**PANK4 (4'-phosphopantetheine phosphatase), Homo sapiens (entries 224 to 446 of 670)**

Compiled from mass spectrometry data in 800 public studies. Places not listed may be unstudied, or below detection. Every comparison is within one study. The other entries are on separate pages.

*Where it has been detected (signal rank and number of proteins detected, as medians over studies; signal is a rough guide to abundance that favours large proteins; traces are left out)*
  HMy2.C1R cells: no. 2800 of 7700 (1 study)
  BJ-5ta cells: no. 2600 of 6400 (1 study)
  right atrial appendage: no. 2000 of 3900 (1 study)
  neurons: no. 2400 of 5800 (1 study)
  Ramos cells: no. 2600 of 6600 (3 studies, 910 to 3400)
  blood: no. 1900 of 3400 (1 study)
  pericytes (Homo sapiens with Human immunodeficiency virus 1 with Severe acute respiratory syndrome coronavirus 2): no. 2600 of 6500 (1 study)
  neuroepithelial stem cells: no. 1800 of 3200 (1 study)
  intestinal organoid monolayers (Homo sapiens with microbial community): no. 2600 of 6300 (1 study)
  KCNR cells: no. 3000 of 8700 (1 study)
  Flp-In T-REx 293 cells: no. 2900 of 8300 (1 study)
  metastatic pancreatic ductal adenocarcinoma tumor: no. 2700 of 7000 (1 study)
  intermediate monocytes: no. 2100 of 4100 (1 study)
  PC-3 and PC-3M cells: no. 1700 of 2600 (1 study)
  cartilage chondrocytes: no. 1800 of 3100 (1 study)
  pancreatic duct-like organoids: no. 2300 of 5200 (2 studies, 1800 to 2900)
  frontal cortex: no. 2000 of 3700 (3 studies, 1800 to 3700)
  22Rv1 cells: no. 2500 of 6000 (5 studies, 2200 to 3500)
  A549-hACE2 cells (Homo sapiens with Severe acute respiratory syndrome coronavirus 2): no. 2700 of 6700 (1 study)
  A549-hACE2 cells: no. 2700 of 6700 (1 study)
  SW1463 cells: no. 3000 of 8600 (1 study)
  cultured cancer cells: no. 3000 of 8300 (1 study)
  skeletal muscle myotubes: no. 1900 of 3400 (2 studies, 1700 to 2100)
  K029A cells: no. 2700 of 6600 (1 study)
  platelets: no. 2000 of 3500 (3 studies, 1700 to 2400)
  Hep3B2.1-7 cells: no. 2700 of 6600 (1 study)
  adipose tissue mast cells: no. 1800 of 3000 (1 study)
  Purkinje cells: no. 1900 of 3400 (1 study)
  prostate cancer organoids: no. 2800 of 7100 (1 study)
  KG-1a cells: no. 2600 of 6000 (1 study)
  K562 cells: no. 2600 of 6200 (19 studies, middle half 1900 to 3100)
  keratinocytes: no. 2100 of 4000 (3 studies, 1900 to 2800)
  Panc 10.05 cells: no. 2500 of 5500 (1 study)
  bone marrow plasma cells: no. 2600 of 5900 (1 study)
  H1299 cells: no. 2900 of 7500 (2 studies, 2200 to 3600)
  enteroids: no. 2600 of 6300 (1 study)
  T-ALL cells: no. 2900 of 7500 (1 study)
  peripheral blood mononuclear cells: no. 2600 of 5900 (5 studies, 1300 to 3200)
  HEK293 cells: no. 2800 of 7000 (33 studies, middle half 2000 to 3400)
  TIG-3 cells: no. 2800 of 6700 (1 study)
  143B cells: no. 2300 of 4500 (1 study)
  HMC3 cells: no. 3000 of 8200 (1 study)
  T47D cells: no. 2500 of 5600 (3 studies, 2100 to 3400)
  TEX cells: no. 2800 of 6800 (1 study)
  LS174T cells: no. 2300 of 4700 (2 studies, 1700 to 3000)
  iPSC-derived cardiomyocytes: no. 2700 of 6100 (6 studies, 1000 to 4700)
  BLM cells: no. 3000 of 7700 (1 study)
  skull: no. 2000 of 3300 (1 study)
  anterior lens capsule: no. 2500 of 5500 (1 study)
  CD3+ T cells: no. 1900 of 3100 (1 study)
  LM3 cells: no. 2500 of 5300 (1 study)
  dental pulp stem cells: no. 2300 of 4400 (1 study)
  MIA PaCa-2 cells: no. 2700 of 6100 (7 studies, 1200 to 3400)
  Ewing sarcoma xenograft tumors (Homo sapiens with Mus musculus): no. 2600 of 5600 (1 study)
  U-937 cells: no. 2700 of 6100 (4 studies, 1800 to 3500)
  DAOY cells: no. 2700 of 5900 (2 studies, 2400 to 2900)
  bronchoalveolar lavage fluid: no. 2400 of 4600 (1 study)
  urinary bladder: no. 2300 of 4600 (1 study)
  glioblastoma tumor: no. 1900 of 3100 (1 study)
  paraganglioma: no. 2000 of 3500 (1 study)
  MCF10A cells: no. 3000 of 7300 (4 studies, 1300 to 4400)
  pancreatic tumor: no. 3200 of 8200 (2 studies, 2600 to 3800)
  trophectoderm-like cells: no. 3300 of 8600 (1 study)
  melanoma: no. 3000 of 7400 (2 studies)
  thymus: no. 1900 of 3100 (1 study)
  activated CD4+ T cells: no. 2100 of 3400 (1 study)
  LX-2 cells: no. 3000 of 7300 (2 studies, 2800 to 3200)
  N/TERT keratinocytes: no. 2400 of 4700 (1 study)
  macrophages: no. 2100 of 3600 (2 studies, 1900 to 2300)
  QH cells: no. 2100 of 3500 (1 study)
  RPTEC/TERT1 cells: no. 2200 of 4000 (1 study)
  SW1990 cells: no. 3000 of 7000 (1 study)
  T-REx-293 cells: no. 3000 of 7100 (2 studies, 2900 to 3000)
  NCI-H2030 cells: no. 2800 of 6200 (1 study)
  HCT116 cells: no. 2900 of 6700 (16 studies, middle half 2700 to 3300)
  olfactory mucosa: no. 2100 of 3300 (1 study)
  parietal cortex: no. 2200 of 3700 (1 study)
  MCF-7 cells: no. 2900 of 6700 (16 studies, middle half 2300 to 3600)
  induced regulatory T cells: no. 2100 of 3500 (1 study)
  monocyte-derived macrophages: no. 2700 of 5800 (5 studies, 2300 to 3400)
  ovarian tumor: no. 3100 of 7300 (3 studies, 3000 to 3500)
  intestinal epithelial cell monolayers: no. 2700 of 5500 (1 study)
  cardiac fibroblasts: no. 2300 of 3900 (1 study)
  meninges: no. 2000 of 3100 (1 study)
  stem cell-derived cerebral organoids: no. 2700 of 5600 (1 study)
  ML-2 cells: no. 2800 of 5800 (1 study)
  nasal epithelium ALI culture (Homo sapiens with Severe acute respiratory syndrome coronavirus 2): no. 2400 of 4300 (1 study)
  dermal microvascular endothelial cells: no. 3000 of 6700 (2 studies, 2400 to 3500)
  Capan-2 cells: no. 2500 of 4900 (1 study)
  AsPC-1 cells: no. 2700 of 5300 (2 studies, 2600 to 2700)
  nasal epithelium ALI culture: no. 2400 of 4300 (1 study)
  T cells: no. 2300 of 3900 (6 studies, 1300 to 2700)
  SNU-423 cells: no. 3000 of 6600 (1 study)
  skin organoid epidermis: no. 3100 of 7100 (1 study)
  CD34+ hematopoietic stem/progenitor cells: no. 3100 of 7000 (1 study)
  HAP1 cells: no. 3100 of 7100 (10 studies, middle half 2400 to 3600)
  MM.1S cells: no. 2900 of 6400 (6 studies, 1400 to 3700)
  Hs 578T cells: no. 2800 of 5600 (2 studies, 1800 to 3700)
  motor cortex: no. 2000 of 3000 (1 study)
  liver: no. 2600 of 4900 (11 studies, middle half 2300 to 2900)
  MEG-01 cells: no. 3200 of 7300 (2 studies, 2600 to 3700)
  THP-1 cells: no. 2800 of 5900 (9 studies, middle half 2800 to 3100)
  ME-1 cells: no. 2800 of 5800 (1 study)
  brainstem organoids: no. 2000 of 3000 (1 study)
  cultured adipocytes: no. 2900 of 6000 (1 study)
  SW48 cells: no. 2200 of 3400 (1 study)
  pancreatic cancer cells: no. 2900 of 6300 (3 studies, 2500 to 3400)
  DLD-1 cells: no. 2500 of 4600 (7 studies, 1800 to 3900)
  liver sinusoidal endothelial cells: no. 3100 of 6800 (1 study)
  hepatocytes: no. 2400 of 4100 (1 study)
  MDA-MB-231 cells: no. 2900 of 6200 (17 studies, middle half 2200 to 3500)
  MAST109 cells: no. 3500 of 8700 (1 study)
  bone marrow mesenchymal stromal cells: no. 2900 of 5800 (1 study)
  HUVEC: no. 3200 of 7500 (4 studies, 2000 to 4200)
  patient-derived glioblastoma cells: no. 2400 of 4100 (1 study)
  HFFF2 cells: no. 3100 of 6700 (1 study)
  colorectal adenoma: no. 3000 of 6300 (2 studies, 2600 to 3400)
  BT-474 cells: no. 2900 of 5800 (4 studies, 1400 to 4400)
  OECM-1 cells: no. 3100 of 6700 (1 study)
  bronchial epithelial cells (Homo sapiens with Severe acute respiratory syndrome-related coronavirus): no. 2800 of 5400 (1 study)
  MDA-MB-415 cells: no. 2400 of 4000 (1 study)
  hESC-derived organoids: no. 3200 of 7200 (1 study)
  myoblasts (Homo sapiens with Zika virus): no. 2200 of 3300 (1 study)
  kidney organoids: no. 2200 of 3500 (1 study)
  glioblastoma cells: no. 3200 of 7200 (3 studies, 2700 to 3600)
  liver metastasis: no. 3200 of 7000 (1 study)
  bronchial epithelial cells (Homo sapiens with Severe acute respiratory syndrome coronavirus 2): no. 2800 of 5400 (1 study)
  SUP-T1 cells: no. 2100 of 3100 (1 study)
  monocyte-derived mature dendritic cells (Homo sapiens with Human alphaherpesvirus 2): no. 2400 of 3900 (1 study)
  LNCaP cells: no. 3000 of 6300 (5 studies, 2300 to 4200)
  HaCaT cells (Homo sapiens with Human alphaherpesvirus 1): no. 3100 of 6600 (1 study)
  ES-2 cells: no. 2700 of 4800 (1 study)
  breast tumor: no. 2800 of 5400 (2 studies, 2700 to 2900)
  placental villi (Homo sapiens with Zika virus): no. 2200 of 3200 (1 study)
  tonsil: no. 2700 of 5000 (1 study)
  HT-29 cells: no. 3400 of 7500 (5 studies, 2000 to 4200)
  U-87 MG cells: no. 3400 of 7900 (2 studies, 2800 to 4100)
  neutrophils: no. 2700 of 5000 (1 study)
  MD55A3 cells: no. 3400 of 7700 (1 study)
  skin: no. 2400 of 3800 (2 studies, 1900 to 2900)
  synovial fibroblasts: no. 3000 of 6000 (1 study)
  A431 cells: no. 3500 of 7900 (1 study)
  HepAD38 cells: no. 2600 of 4400 (1 study)
  bronchial epithelial cells: no. 2900 of 5500 (1 study)
  H9 embryonic stem cells: no. 2600 of 4600 (1 study)
  A375 cells: no. 3200 of 6800 (7 studies, 1600 to 4700)
  293T cells (Homo sapiens with Severe acute respiratory syndrome coronavirus 2): no. 3400 of 7600 (1 study)
  HEL92.1.7 cells: no. 3000 of 5800 (1 study)
  prostate cancer cells: no. 3900 of 9600 (1 study)
  epidermis of skin equivalent: no. 2400 of 3700 (1 study)
  SCaBER cells: no. 2900 of 5400 (1 study)
  embryonic stem cells: no. 3600 of 8100 (4 studies, 2300 to 4100)
  THP-1 cells (Homo sapiens with Semliki Forest virus): no. 2800 of 4900 (1 study)
  Kasumi-1 cells: no. 2900 of 5200 (2 studies, 2800 to 2900)
  limbal epithelial stem cells: no. 2500 of 4100 (1 study)
  OV81.2 cells: no. 3400 of 7200 (1 study)
  Caco-2 cells (Homo sapiens with Severe acute respiratory syndrome coronavirus 2): no. 3200 of 6300 (2 studies, 2200 to 4200)
  colon mucosa: no. 2700 of 4600 (2 studies, 2600 to 2800)
  293T cells: no. 3500 of 7600 (1 study)
  endothelial colony forming cells: no. 3600 of 8300 (1 study)
  femoral artery: no. 2400 of 3600 (1 study)
  myoblasts: no. 2300 of 3400 (1 study)
  RKO cells: no. 3400 of 7000 (5 studies, 2400 to 3600)
  colon goblet cells: no. 3300 of 6800 (1 study)
  iPSC-derived macrophages: no. 3400 of 7200 (2 studies)
  tumor: no. 3200 of 6200 (1 study)
  brain microvascular endothelial cells: no. 2900 of 5100 (4 studies, 2500 to 3400)
  SH-SY5Y cells: no. 3500 of 7500 (13 studies, middle half 3000 to 3800)
  SCC13 cells: no. 2700 of 4400 (1 study)
  esophagus: no. 3100 of 5900 (2 studies, 2500 to 3800)
  pancreas: no. 3200 of 6300 (2 studies, 2300 to 4200)
  HCT-15 cells: no. 3000 of 5400 (1 study)
  MNT-1 cells: no. 3100 of 5800 (2 studies, 2300 to 3900)
  BT40 cells: no. 2800 of 4600 (1 study)
  HepG2 cells: no. 3600 of 7700 (13 studies, middle half 2700 to 3800)
  DKFZ-BT66 cells: no. 3100 of 5700 (1 study)
  embryoid bodies: no. 3500 of 7200 (1 study)
  lung adenocarcinoma cells: no. 3500 of 7100 (2 studies, 3100 to 3900)
  PSN1 cells: no. 3900 of 8900 (1 study)
  jejunal enteroids: no. 3400 of 6700 (1 study)
  thyroid gland: no. 2600 of 4100 (2 studies, 2600 to 2700)
  AC16 cells: no. 3300 of 6500 (2 studies, 2900 to 3700)
  umbilical vein endothelial cells: no. 3200 of 5900 (3 studies, 2000 to 3600)
  colorectal tumor: no. 3700 of 8000 (2 studies, 2600 to 4800)
  LOUCY cells: no. 2500 of 3600 (1 study)
  Huh7 cells (Homo sapiens with MERS coronavirus): no. 3400 of 6900 (1 study)
  blood neutrophils: no. 2800 of 4500 (3 studies, 2500 to 3100)
  THP-1 macrophages: no. 3100 of 5500 (4 studies, 2000 to 3600)
  primary hepatocytes: no. 3100 of 5400 (2 studies, 3000 to 3100)
  jejunal mucosa: no. 3400 of 6400 (1 study)
  HLE-B3 cells: no. 2800 of 4600 (1 study)
  PL-21 cells: no. 3200 of 5700 (1 study)
  temporal lobe: no. 2600 of 3800 (1 study)
  differentiated neural progenitor cells: no. 3200 of 5900 (1 study)
  SK-MEL-239 cells: no. 2900 of 4700 (1 study)
  bladder cancer cell lines: no. 2900 of 4900 (1 study)
  mobilized peripheral blood CD34+ cells: no. 3800 of 8300 (1 study)
  craniopharyngioma: no. 2500 of 3600 (1 study)
  vertebra bone marrow: no. 3100 of 5400 (1 study)
  Mast97 cells: no. 3900 of 8700 (1 study)
  lymphoma cell lines: no. 4000 of 9100 (1 study)
  Jurkat cells: no. 3700 of 7500 (7 studies, 2400 to 5200)
  foreskin fibroblasts: no. 3600 of 7200 (1 study)
  HPAF-II cells: no. 3000 of 4900 (1 study)
  coronary artery endothelial cells: no. 3000 of 4800 (2 studies)
  temporal artery: no. 2800 of 4200 (1 study)
  blood outgrowth endothelial cells: no. 3900 of 8300 (1 study)
  SUM159PT cells: no. 3200 of 5600 (5 studies, 1600 to 3400)
  HCCLM3 cells: no. 3300 of 5800 (1 study)
  dermal fibroblasts: no. 3300 of 5900 (5 studies, 2700 to 4000)
  colon organoids: no. 3200 of 5400 (2 studies, 1800 to 4600)
  granulosa cells: no. 3000 of 4600 (1 study)
  CD4+ T cells: no. 3800 of 7700 (2 studies, 2500 to 5100)
  induced pluripotent stem cells: no. 3900 of 7800 (11 studies, middle half 3400 to 4200)
  LGG275 astrocytoma cells: no. 3200 of 5300 (1 study)
  HEK293A cells: no. 2900 of 4400 (1 study)
  OPM-2 cells: no. 4000 of 8100 (1 study)
  NB4 cells: no. 3400 of 6000 (1 study)
  SD-1 cells: no. 3300 of 5700 (1 study)
  EOL-1 cells: no. 3400 of 5900 (1 study)
  HaCaT cells: no. 4000 of 8400 (3 studies, 3300 to 5500)
  H441 cells: no. 3900 of 7700 (2 studies, 3600 to 4200)
  A549 cells: no. 3800 of 7400 (15 studies, middle half 3400 to 4200)